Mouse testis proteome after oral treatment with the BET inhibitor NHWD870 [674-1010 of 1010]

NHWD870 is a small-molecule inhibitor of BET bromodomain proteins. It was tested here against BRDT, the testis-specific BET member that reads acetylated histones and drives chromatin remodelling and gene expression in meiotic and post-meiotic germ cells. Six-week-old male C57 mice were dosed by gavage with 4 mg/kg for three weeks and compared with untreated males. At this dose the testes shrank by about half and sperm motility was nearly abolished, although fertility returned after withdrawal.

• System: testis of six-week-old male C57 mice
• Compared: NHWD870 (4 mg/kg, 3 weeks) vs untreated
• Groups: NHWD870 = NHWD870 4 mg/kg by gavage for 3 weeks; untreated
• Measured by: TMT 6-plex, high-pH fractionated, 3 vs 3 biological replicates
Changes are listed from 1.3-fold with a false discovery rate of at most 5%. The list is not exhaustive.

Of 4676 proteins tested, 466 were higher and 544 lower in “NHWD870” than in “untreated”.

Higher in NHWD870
gene	fold
Ptpn13	1.4×
Alg2	1.4×
Anxa4	1.4×
Sfxn1	1.4×
Hnrnpa1	1.4×
Ahcy	1.4×
Tkt	1.4×
Alg5	1.4×
Hint2	1.4×
Echs1	1.4×
Aldh4a1	1.3×
Rcn3	1.3×
Gsdmd	1.3×
Dnajb12	1.3×
Map2k3/Map2k6	1.3×
Tmed1	1.3×
Cavin1	1.3×
Cdipt	1.3×
Add3	1.3×
Dpysl2	1.3×
Glud1	1.3×
Tpm2	1.3×
Creb1/Atf1	1.3×
Pwwp3b	1.3×
Esyt1	1.3×
Ppfibp1	1.3×
Ahdc1	1.3×
Prkra	1.3×
Tmlhe	1.3×
Lims1	1.3×
Sfn	1.3×
Naga	1.3×
Taok1	1.3×
Abhd4	1.3×
Agt	1.3×
Raly	1.3×
Slc4a7	1.3×
Cav1	1.3×
Snx18	1.3×
Prdx3	1.3×
Zwint	1.3×
1810009A15Rik	1.3×
Sts	1.3×
Aldh1l1	1.3×
Dag1	1.3×
Ehd4	1.3×
Stk3	1.3×
Idh1	1.3×
Rrbp1	1.3×
Rngtt	1.3×
Hdac6	1.3×
Aox3	1.3×
Twf1	1.3×
Erap1	1.3×
Twf2	1.3×
Nqo1	1.3×
Acads	1.3×
Abcd3	1.3×
Tomm40	1.3×
Mat2a	1.3×
Ccdc90b	1.3×
Dcakd	1.3×
Aoc3	1.3×
Myo5b	1.3×
Myof	1.3×
Atp1b1	1.3×
Ptpn11	1.3×
Armc10	1.3×
Jam2	1.3×
Apoe	1.3×
Impa1	1.3×
Cfh	1.3×
Csk	1.3×
Psat1	1.3×
Scamp3	1.3×
C1qbp	1.3×
Snx5	1.3×
Cr1l	1.3×
Top2b	1.3×
Bdh2	1.3×
Kiaa1210	1.3×
Nedd4	1.3×
Ak4	1.3×
Qsox1	1.3×
Calu	1.3×
Grn	1.3×
Abat	1.3×
Zfyve1	1.3×
Slc25a5	1.3×
Ppp1r10	1.3×
Nab2	1.3×
Tbc1d10b	1.3×
Timm13	1.3×
Etfdh	1.3×
Scrn1	1.3×
Sytl4	1.3×
Prdx2	1.3×
Acsf2	1.3×
Galk2	1.3×
Pak2	1.3×
Adprs	1.3×
Atp6v0d1	1.3×
Aldh5a1	1.3×
Comt	1.3×
Pxn	1.3×
Clybl	1.3×
Cyp20a1	1.3×
Actn1	1.3×
Aldh6a1	1.3×
Ptges2	1.3×
Cyfip1	1.3×
Maged1	1.3×
Strip1	1.3×
Dpyd	1.3×
Pdia5	1.3×
Ubqln2	1.3×
Rpl32	1.3×
Serpind1	1.3×
Hcls1	1.3×
Nckap1	1.3×
Nudt19	1.3×
Tomm20	1.3×
Tecr	1.3×
Hdac2	1.3×
Tpt1	1.3×
Tbl1x	1.3×
Hook3	1.3×
Stat3	1.3×
Fdps	1.3×
Mpst	1.3×

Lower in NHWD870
gene	fold
Pask	1.4×
Nbr1	1.4×
Tulp2	1.4×
Nmes1	1.4×
Bspry	1.4×
Ift140	1.4×
Shcbp1l	1.4×
Rexo2	1.4×
Psmg1	1.4×
Tmem50b	1.4×
Ppp2r5c	1.4×
Dnal1	1.4×
Spag16	1.4×
Rtn4ip1	1.4×
Mycbpap	1.4×
Bpi	1.4×
Pdia6	1.4×
Ruvbl1	1.4×
Cluap1	1.4×
Hmox2	1.4×
Actrt3	1.4×
Ift52	1.4×
Tex14	1.4×
Ccdc116	1.4×
Dpysl3	1.4×
Ptpa	1.4×
Mprip	1.4×
Ptbp2	1.4×
Ruvbl2	1.4×
Cfap206	1.4×
Fsd1l	1.4×
Tktl2	1.4×
Tcea2	1.4×
Stard10	1.4×
Angel2	1.4×
Adad1	1.4×
Pcm1	1.4×
Pdzd8	1.4×
Cog6	1.4×
Psmd10	1.4×
Dnah1	1.4×
Cacybp	1.4×
Adam1a	1.4×
Stk36	1.4×
Fam162a	1.4×
Ipo4	1.4×
Wdr19	1.4×
Cd55b/Cd55	1.4×
Drap1	1.4×
Glipr1l1	1.4×
Nt5dc1	1.4×
Lztfl1	1.4×
Ttc39b	1.4×
Adissp	1.4×
Fndc8	1.4×
Psme4	1.4×
Fn3krp	1.4×
Arhgap29	1.4×
Shmt1	1.4×
Cfap20	1.4×
Ppp2r1b	1.4×
Lancl2	1.4×
Lyzl1	1.4×
Eloc	1.4×
Zdhhc19	1.4×
Rab2a	1.4×
Rfc3	1.4×
Adprh	1.4×
Syce1	1.4×
Dnah8	1.4×
Stambp	1.4×
Vhl	1.4×
Csnk1a1	1.4×
Actl6a/Actl6b	1.4×
Slc39a10	1.4×
Dnajb13	1.4×
Pelo	1.4×
Tsn	1.4×
Dnaaf9	1.4×
Fam177a1	1.4×
St13	1.4×
Adsl	1.4×
Ppp5c	1.4×
Ranbp17	1.4×
Bsg	1.4×
Txnrd3	1.4×
Dync1i2	1.4×
Fkbpl	1.4×
Tex30	1.4×
Dync2h1	1.4×
Ngly1	1.4×
Ssna1	1.4×
Ppp1r2	1.4×
Cnot11	1.4×
Kdm5b	1.4×
Cep43	1.4×
Mgat4d	1.4×
Tubb1	1.4×
Ccdc136	1.4×
Asap1	1.4×
Myo9a	1.4×
Zfand3	1.4×
Grcc10	1.4×
Ptges3	1.4×
Ccin	1.4×
Izumo4	1.4×
Phospho2	1.4×
Pacrgl	1.4×
Wdr7	1.4×
Mtfp1	1.4×
Spag4	1.4×
Dazl	1.3×
Gcat	1.3×
Meak7	1.3×
Pdcd4	1.3×
Wdr62	1.3×
Ddx42	1.3×
Fam170a	1.3×
Ttc12	1.3×
Ica1l	1.3×
Rsph1	1.3×
Rpap3	1.3×
Prnd	1.3×
Igf2bp1	1.3×
Grip1	1.3×
Atl1	1.3×
Ropn1l	1.3×
Smg6	1.3×
Tssk1b	1.3×
Edc4	1.3×
Immp1l	1.3×
Ate1	1.3×
Tpgs1	1.3×
Vkorc1l1	1.3×
Gfus	1.3×
Nrbp1	1.3×
Scyl2	1.3×
Cfap161	1.3×
Prss50	1.3×
Rad21	1.3×
Tubb4b/Tubb4a	1.3×
Ift43	1.3×
Trim41	1.3×
Igf2bp3	1.3×
Nosip	1.3×
Zwilch	1.3×
Ccar2	1.3×
Galnt3	1.3×
Kri1	1.3×
Sypl1	1.3×
Pcbp3	1.3×
Cep131	1.3×
Erlin1	1.3×
Gtf3c1	1.3×
Cimip6	1.3×
Dnah17	1.3×
Trafd1	1.3×
Trim27	1.3×
Ttc27	1.3×
Ift88	1.3×
Dctn2	1.3×
Mpi	1.3×
Tfam	1.3×
Psma8	1.3×
Ttc8	1.3×
Saal1	1.3×
Calm3/Calm2/Calm1	1.3×
Cfap300	1.3×
Morf4l1	1.3×
Hemgn	1.3×
Pdcd5	1.3×
Stxbp2	1.3×
Eif4g3	1.3×
Ppm1b	1.3×
Q9D454	1.3×
Uchl5	1.3×
Ace	1.3×
Pcmt1	1.3×
Sccpdh	1.3×
Catsperg2/Catsperg1	1.3×
Pold2	1.3×
Ift74	1.3×
Phpt1	1.3×
Get4	1.3×
Prkag2	1.3×
Ift172	1.3×
Strada	1.3×
Gsk3a	1.3×
Ero1b	1.3×
Fbxo7	1.3×
Rb1cc1	1.3×
Cep112	1.3×
Hbs1l	1.3×
Armt1	1.3×
Samd4b	1.3×
Ube4a	1.3×
Cep170	1.3×
Ddx20	1.3×
Pdhb	1.3×
Nudcd3	1.3×
Tex22	1.3×
Atg3	1.3×
Haus4	1.3×
Cct6b	1.3×
Cct8	1.3×
Sugt1	1.3×
Cpsf4	1.3×